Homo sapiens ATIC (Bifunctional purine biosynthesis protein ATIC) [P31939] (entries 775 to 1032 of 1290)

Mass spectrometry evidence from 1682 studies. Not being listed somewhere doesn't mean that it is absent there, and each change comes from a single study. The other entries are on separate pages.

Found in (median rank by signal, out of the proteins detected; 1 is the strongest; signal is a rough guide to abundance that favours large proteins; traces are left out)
• left ventricle  #940 of 5000 (5 studies, 460 to 1900)
• hepatocytes  #790 of 3500 (7 studies, 620 to 1400)
• myotubes  #670 of 2500 (3 studies, 270 to 990)
• blood neutrophils  #830 of 3900 (8 studies, middle half 730 to 960)
• parietal cortex  #820 of 3700 (1 study)
• HCT-15 cells  #1000 of 5900 (2 studies, 300 to 1800)
• tumor-associated macrophages  #920 of 4700 (2 studies, 460 to 1400)
• lung adenocarcinoma cells  #1000 of 5600 (3 studies, 560 to 3700)
• carotid artery  #630 of 2200 (1 study)
• kidney organoids  #840 of 3800 (2 studies, 500 to 1200)
• skeletal muscle fibers  #670 of 2400 (5 studies, 550 to 1300)
• brainstem  #870 of 4000 (1 study)
• placental villi (Homo sapiens with Zika virus)  #780 of 3200 (1 study)
• kidney  #770 of 3200 (7 studies, 370 to 1600)
• middle temporal gyrus  #780 of 3200 (1 study)
• muscle-tendon tissue  #760 of 3000 (1 study)
• dermis  #700 of 2500 (2 studies, 550 to 850)
• gingival crevicular fluid  #420 of 880 (1 study)
• white matter  #630 of 2000 (6 studies, 290 to 710)
• type 1 skeletal muscle fibers  #610 of 1900 (1 study)
• monocyte-derived mature dendritic cells (Homo sapiens with Human alphaherpesvirus 2)  #880 of 3900 (1 study)
• epidermis  #650 of 2100 (4 studies, 500 to 1500)
• BPH1 cells  #570 of 1600 (1 study)
• monocyte-derived dendritic cells  #660 of 2100 (1 study)
• differentiated SH-SY5Y cells  #520 of 1300 (1 study)
• hepatocyte spheroids  #820 of 3200 (3 studies, 550 to 820)
• PEO1 cells  #1100 of 6300 (1 study)
• neurons  #1100 of 5800 (1 study)
• nasal secretions  #540 of 1400 (1 study)
• menstrual blood-derived mesenchymal stem cells  #520 of 1300 (1 study)
• endometrial organoids  #470 of 1100 (1 study)
• colon submucosa/wall  #800 of 3000 (1 study)
• neutrophils  #800 of 3100 (4 studies, 490 to 1300)
• skeletal muscle  #680 of 2100 (16 studies, middle half 500 to 820)
• placental villi  #840 of 3200 (1 study)
• chorionic villi  #580 of 1500 (1 study)
• drain fluid  #570 of 1500 (1 study)
• maternal-fetal contact region  #520 of 1200 (1 study)
• jejunal enterocytes  #1200 of 6200 (1 study)
• EBC-1 cells  #1100 of 5000 (2 studies, 840 to 1300)
• epithelium overlying fibroblastic foci  #760 of 2500 (1 study)
• patient-derived glioblastoma cells  #980 of 4100 (1 study)
• prefrontal cortex  #620 of 1600 (3 studies, 590 to 890)
• small intestine epithelium  #460 of 890 (1 study)
• mature monocyte-derived dendritic cells (Homo sapiens with human herpesvirus 2)  #960 of 3800 (1 study)
• ventricular zone  #790 of 2600 (1 study)
• gastric tumor stroma  #610 of 1500 (1 study)
• sensorimotor cortex  #880 of 3200 (1 study)
• ovary  #940 of 3600 (2 studies, 890 to 990)
• appendix  #700 of 2000 (1 study)
• cortical plate  #800 of 2600 (1 study)
• sweat  #480 of 920 (2 studies)
• cerebellum  #980 of 3700 (5 studies, 390 to 1500)
• exocrine pancreas parenchyma  #800 of 2500 (1 study)
• adipose-derived stem cells  #900 of 3100 (1 study)
• saliva  #450 of 770 (1 study)
• bile  #740 of 2000 (2 studies, 720 to 750)
• internal thoracic artery endothelial cells  #910 of 3000 (1 study)
• iPSC-derived cardioids  #1100 of 4600 (1 study)
• prostate tumor orthograft (Homo sapiens with Mus musculus)  #910 of 3000 (1 study)
• esophageal epithelium  #840 of 2500 (1 study)
• dental pulp  #500 of 870 (1 study)
• cartilage  #430 of 620 (1 study)
• medial ganglionic eminence  #470 of 760 (1 study)
• ileal surface epithelium  #560 of 1100 (1 study)
• meninges  #900 of 2800 (2 studies, 580 to 1200)
• SiHa cells  #650 of 1400 (1 study)
• interventricular septum  #1300 of 5400 (1 study)
• duodenum  #670 of 1500 (1 study)
• distal colon  #690 of 1600 (1 study)
• sural nerve  #530 of 920 (1 study)
• cerebellar cortex  #600 of 1100 (2 studies, 540 to 650)
• proximal colon  #700 of 1600 (1 study)
• lateral ganglionic eminence  #490 of 770 (1 study)
• infected red blood cells (Plasmodium falciparum with Homo sapiens)  #780 of 1900 (1 study)
• surgical drain fluid  #740 of 1700 (1 study)
• skin dermal-epidermal junction  #550 of 920 (1 study)
• soleus muscle  #1200 of 4700 (2 studies, 730 to 1700)
• dorsal subventricular zone  #510 of 770 (1 study)
• OMM2.5 cells  #1100 of 3400 (1 study)
• temporal artery  #1200 of 4200 (1 study)
• occipital artery  #1200 of 4200 (1 study)
• olfactory mucosa  #1100 of 3300 (1 study)
• gingiva  #700 of 1400 (1 study)
• fibroblastic foci  #830 of 2000 (2 studies, 770 to 900)
• ReN-derived astrocytes  #900 of 2300 (1 study)
• retina  #1200 of 4100 (2 studies, 960 to 1400)
• amygdala  #780 of 1700 (1 study)
• mammary gland  #580 of 950 (1 study)
• terminal ileum  #740 of 1500 (1 study)
• LGG275 astrocytoma cells  #1400 of 5300 (1 study)
• heart  #1000 of 2800 (5 studies, 570 to 1200)
• circulating osteoprogenitor cells  #1000 of 2900 (1 study)
• Purkinje cells  #1100 of 3400 (1 study)
• uterine fluid  #960 of 2400 (1 study)
• CHP-212 cells  #860 of 1900 (1 study)
• adrenal medulla  #970 of 2400 (1 study)
• mature scar  #740 of 1400 (1 study)
• intestine  #970 of 2400 (2 studies, 490 to 1500)
• differentiated neurons  #1200 of 3200 (1 study)
• cerebellar white matter  #610 of 890 (1 study)
• sperm  #1000 of 2600 (9 studies, middle half 880 to 1200)
• myocardium  #1100 of 2800 (1 study)
• small airway  #1100 of 2600 (1 study)
• left ventricle myocardium  #1100 of 2700 (2 studies, 780 to 1500)
• right atrial appendage  #1300 of 3900 (1 study)
• lung airway cells  #830 of 1500 (1 study)
• lung alveoli  #890 of 1700 (1 study)
• semen  #930 of 1800 (1 study)
• OMM2.3 cells  #1300 of 3300 (1 study)
• frontal lobe  #1200 of 3000 (1 study)
• iPSC-derived skeletal muscle cells  #760 of 1200 (1 study)
• SCC-25 cells  #1300 of 3300 (1 study)
• craniopharyngioma  #1400 of 3600 (1 study)
• glioblastoma primary cells  #1300 of 3200 (1 study)
• sputum  #1100 of 2200 (2 studies)
• CuFi-5 cells  #1400 of 3700 (1 study)
• 1411H cells  #1100 of 2100 (1 study)
• fibroblasts (Homo sapiens with Human betaherpesvirus 5)  #2000 of 6900 (1 study)
• induced hepatocytes  #1900 of 5900 (1 study)
• bile duct  #1700 of 4600 (1 study)
• urine  #1200 of 2300 (1 study)
• stratum corneum  #1500 of 3500 (1 study)
• pancreatic stroma  #1200 of 2000 (1 study)
• amniotic fluid cells  #1400 of 2700 (1 study)
• MKN45 cells  #1400 of 2400 (1 study)
• HFE145 cells  #1400 of 2400 (1 study)
• intracellular in epithelial cells (Pseudomonas aeruginosa with Homo sapiens)  #2200 of 4200 (1 study)
• N/TERT-1 keratinocytes  #3600 of 6900 (1 study)

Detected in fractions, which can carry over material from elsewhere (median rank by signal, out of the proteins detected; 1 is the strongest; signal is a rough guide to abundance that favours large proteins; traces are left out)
• MIHA cells, extracellular vesicles  #38 of 1800 (1 study)
• cerebral cortex, microvessels  #93 of 6100 (1 study)
• IMR-90 cells, soluble fraction  #100 of 7100 (1 study)
• C-33 A cells, cytoplasm  #60 of 2300 (1 study)
• HEK293 cells, soluble fraction  #90 of 4300 (1 study)
• fibroblasts, cytosol  #110 of 6100 (1 study)
• fibroblasts, cytosol (Homo sapiens with Murine respirovirus)  #120 of 5900 (1 study)
• LNCaP cells, extracellular vesicles  #110 of 3800 (1 study)
• Expi293F cells, extracellular vesicles  #96 of 2900 (1 study)
• K562 cells, NP-40-soluble fraction  #140 of 5400 (1 study)
• HCT116 cells, cytoplasm  #100 of 3000 (2 studies, 59 to 150)
• H522 cells, culture medium  #67 of 1300 (1 study)
• MIA PaCa-2 cells, soluble fraction  #86 of 2000 (1 study)
• DiFi cells, extracellular nanoparticles  #75 of 1300 (1 study)
• U937 cells, culture medium  #97 of 2100 (1 study)
• HEK293 cells, cytosol  #100 of 2200 (2 studies, 94 to 110)
• MDA-MB-231 cells, exosomes  #52 of 530 (1 study)
• SUIT-2 cells, culture medium  #98 of 1900 (1 study)
• U-87 MG cells, extracellular vesicles  #34 of 210 (1 study)
• Jurkat cells, extracellular vesicles  #130 of 3100 (2 studies, 85 to 170)
• angular gyrus, sarkosyl-insoluble fraction  #200 of 7500 (1 study)
• lung cancer cell lines, culture medium  #160 of 4100 (1 study)
• SW1573 cells, culture medium  #81 of 970 (1 study)
• MDA-MB-231 cells, sheddome supernatant  #120 of 2100 (1 study)
• breast adipose tissue, extracellular vesicles  #130 of 2300 (1 study)
• colorectal cancer cell lines, culture medium  #180 of 4100 (1 study)
• iPSC-derived cortical neurons, insoluble fraction  #160 of 3200 (1 study)
• MDA-MB-231 cells, culture medium  #160 of 2800 (2 studies, 120 to 200)
• H1703 cells, culture medium  #97 of 1100 (1 study)
• primary NK cells, extracellular vesicles  #120 of 1700 (1 study)
• MEG-01 cells, secretome  #150 of 2300 (1 study)
• MHCC97L cells, extracellular vesicles  #120 of 1500 (1 study)
• naive pluripotent stem cells, chromatin  #230 of 5600 (1 study)
• LS1034 cells, culture medium  #240 of 5700 (1 study)
• blood, depleted of abundant proteins  #91 of 710 (1 study)
• MT-2 cells, extracellular vesicles (Homo sapiens with human T-lymphotropic virus 1)  #82 of 570 (1 study)
• HEK293F cells, cytoplasm  #260 of 5700 (1 study)
• pancreatic ductal adenocarcinoma cells, secretome  #200 of 3100 (1 study)
• 16HBE14o- cells, extracellular vesicles  #100 of 830 (1 study)
• MT-2 cells, culture medium (Homo sapiens with human T-lymphotropic virus 1)  #100 of 830 (1 study)
• KE-37 cells, centrosomes  #200 of 3000 (1 study)
• AMO-1 cells, cell surface  #180 of 2200 (1 study)
• MCF-7 cells, extracellular vesicles  #170 of 2100 (3 studies, 160 to 260)
• MOLM-14 cells, extracellular vesicles  #200 of 2800 (1 study)
• RKO cells, culture medium  #180 of 2200 (1 study)
• JEG-3 cells, extracellular vesicles (Homo sapiens with Zika virus)  #160 of 1600 (1 study)
• HNSCC cell lines, culture medium  #220 of 3000 (1 study)
• cancer-associated fibroblasts, culture medium  #250 of 4100 (1 study)
• Huh7 cells, cytoplasm  #300 of 5700 (1 study)
• LAPC-4 cells, extracellular vesicles  #300 of 5600 (1 study)
• SW480 cells, extracellular vesicles  #170 of 1600 (2 studies, 130 to 200)
• kidney organoids, cellular fraction  #270 of 4100 (1 study)
• HT-29 cells, extracellular vesicles  #200 of 2300 (1 study)
• seminal plasma, extracellular vesicles  #200 of 2200 (1 study)
• COLO 205 cells, extracellular vesicles  #200 of 2100 (1 study)
• NGP cells, plasma membrane  #320 of 5500 (1 study)
• LoVo cells, extracellular vesicles  #190 of 2000 (1 study)
• brain, sarkosyl-insoluble fraction  #210 of 2500 (1 study)
• Caco-2 cells, extracellular vesicles  #180 of 1700 (1 study)
• JEG-3 cells, extracellular vesicles  #180 of 1600 (1 study)
• HepG2 cells, culture medium  #150 of 1100 (1 study)
• CD4+ T cells, extracellular vesicles  #140 of 1000 (1 study)
• LN-308 cells, culture medium  #150 of 1100 (1 study)
• virions (Zaire ebolavirus with Homo sapiens)  #260 of 3300 (1 study)
• HEK293T cells, culture medium  #180 of 1600 (1 study)
• DiFi cells, supermeres  #150 of 1100 (2 studies, 98 to 210)
• pancreatic cancer cell lines, cell surface  #280 of 3600 (1 study)
• MDA-MB-468 cells, culture medium  #240 of 2400 (1 study)
• Huh7 cells, culture medium  #180 of 1400 (1 study)
• H2228 cells, culture medium  #180 of 1300 (1 study)
• kidney organoids, extracellular matrix  #290 of 3500 (1 study)
• T128 cells, cell surface  #260 of 2800 (1 study)
• HEK293T cells, FUS droplets  #240 of 2400 (1 study)
• brain microvascular endothelial cells, culture medium  #200 of 1700 (1 study)
• HEK293F cells, cytosol  #270 of 2900 (1 study)
• retina, lysis buffer extract  #330 of 4400 (1 study)
• Caco-2 cells, culture medium  #230 of 2100 (2 studies, 190 to 260)
• BEAS-2B cells, cytoplasm  #320 of 3800 (1 study)
• SW480 cells, culture medium  #310 of 3700 (2 studies, 230 to 400)
• PANC-1 cells, extracellular vesicles  #260 of 2500 (1 study)
• MHCCLM3 cells, extracellular vesicles  #200 of 1500 (1 study)
• C91/PL cells, virions (Homo sapiens with Human T-lymphotropic virus 1)  #240 of 2100 (1 study)
• engineered vascular tissue, ECM-enriched extract (guanidine)  #470 of 7800 (1 study)
• glioblastoma cells, culture medium  #260 of 2300 (2 studies, 200 to 320)
• H1975 cells, culture medium  #190 of 1200 (1 study)
• iPSC-derived astrocytes, extracellular vesicles (Homo sapiens with JC polyomavirus)  #330 of 3600 (1 study)
• iPSC-derived astrocytes, extracellular vesicles  #330 of 3600 (1 study)
• SU-DHL-5 cells, chromatin  #320 of 3400 (1 study)
• HPDE cells, culture medium  #240 of 2000 (1 study)
• trophectoderm stem cells, extracellular vesicles  #270 of 2300 (1 study)
• HCT116 cells, extracellular vesicles  #200 of 1200 (2 studies, 140 to 260)
• engineered vascular tissue, soluble extract  #510 of 8100 (1 study)
• PANC-1 cells, culture medium  #270 of 2200 (2 studies)
• pancreatic cancer cell lines, culture medium  #320 of 2900 (2 studies, 140 to 490)
• cardiac progenitor cells, extracellular vesicles  #190 of 1100 (1 study)
• fetal cortex cerebroids, insoluble extracellular matrix fraction  #290 of 2500 (1 study)
• pancreatic cancer stem cells, culture medium  #220 of 1400 (1 study)
• HEK293T cells, extracellular vesicles  #280 of 2300 (4 studies, 190 to 510)
• Ewing sarcoma xenograft tumors, plasma membrane (Homo sapiens with Mus musculus)  #250 of 1800 (1 study)
• K562 cells, lysosomal insoluble fraction  #350 of 3600 (1 study)
• HaCaT cells, culture medium  #200 of 1100 (1 study)
• HEK293 cells, culture medium  #270 of 1900 (2 studies, 93 to 440)
• fetal cortex cerebroids, cellular CHAPS-soluble fraction  #320 of 2700 (1 study)
• LoVo cells, culture medium  #280 of 2100 (1 study)
• HCT116 cells, culture medium  #300 of 2400 (2 studies, 260 to 350)
• pancreatic cancer cells, culture medium  #230 of 1300 (1 study)
• SK-MEL-147 cells, extracellular vesicles  #140 of 500 (1 study)
• MCF7 cells, cytosol  #180 of 810 (1 study)
• 16HBE14o- cells, microvesicles  #390 of 3800 (1 study)
• K562 cells, extracellular vesicles  #260 of 1700 (2 studies, 130 to 400)
• angular gyrus, Sarkosyl-soluble fraction  #410 of 4000 (1 study)
• HS-5 cells, culture medium  #280 of 1900 (1 study)
• T cells, extracellular vesicles  #160 of 560 (1 study)
• OE21 cells, culture medium  #230 of 1200 (1 study)
• COLO 205 cells, culture medium  #320 of 2200 (1 study)
• apoptotic bodies, extracellular vesicles  #320 of 2200 (1 study)
• HEK293T cells, microsomes  #540 of 6400 (1 study)
• MDA-MB-231 cells, cytosol  #440 of 4200 (1 study)
• NB-EBC1 cells, plasma membrane  #480 of 5000 (1 study)
• red blood cells, membranes  #230 of 1100 (1 study)
• foreskin fibroblasts, cytoplasm  #530 of 5900 (1 study)
• cerebral cortex, insoluble fraction  #240 of 1200 (1 study)
• H1650 cells, culture medium  #190 of 730 (1 study)
• MIA PaCa-2 cells, culture medium  #360 of 2600 (2 studies, 340 to 380)
• virions (Human betaherpesvirus 5 with Homo sapiens)  #350 of 2300 (2 studies, 320 to 380)
• BLaER1 cells, chromatin  #510 of 4800 (1 study)
• PLB-985 cells, extracellular vesicles (Homo sapiens with Aspergillus fumigatus)  #290 of 1500 (1 study)
• PC-3 cells, extracellular vesicles  #360 of 2300 (2 studies, 260 to 450)
• spinal cord, synaptoneurosomes  #560 of 5500 (1 study)